Title: Pseudomonas aeruginosa PA3819 Glycine zipper 2TM domain-containing protein

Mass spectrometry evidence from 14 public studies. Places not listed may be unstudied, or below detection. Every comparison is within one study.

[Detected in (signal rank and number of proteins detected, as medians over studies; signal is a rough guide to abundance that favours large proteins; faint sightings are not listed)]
- cultured cells (Pseudomonas aeruginosa with Pseudomonas phage phiKZ); #700 of 3300 (1 study)
- cultured cells; #1000 of 2800 (9 studies, middle half 720 to 1200)
- cultured cells (Pseudomonas aeruginosa with Pseudomonas phage WCHPA-P1); #1200 of 3400 (1 study)

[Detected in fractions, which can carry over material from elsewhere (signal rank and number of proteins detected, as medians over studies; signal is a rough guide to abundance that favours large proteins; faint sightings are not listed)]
- cultured cells, membranes; #63 of 430 (1 study)
- cultured cells, cell surface; #120 of 930 (1 study)
- cultured cells, extracellular vesicles; #190 of 1500 (2 studies, 84 to 300)

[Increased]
- hydrogen peroxide (2 h) vs untreated 2 h control — Pseudomonas aeruginosa clinical isolate LESB58 grown in cation-adjusted Mueller-Hinton broth — 1.6× (n=4)
- carbenicillin (4 h) vs untreated 4 h control — Pseudomonas aeruginosa clinical isolate LESB58 grown in cation-adjusted Mueller-Hinton broth — 8× (n=4)

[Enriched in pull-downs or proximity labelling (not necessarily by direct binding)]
- heme probe IW02 vs DMSO — probe-labelled, biotin-enriched proteins from Pseudomonas aeruginosa PAO1 cells — 2× (n=4)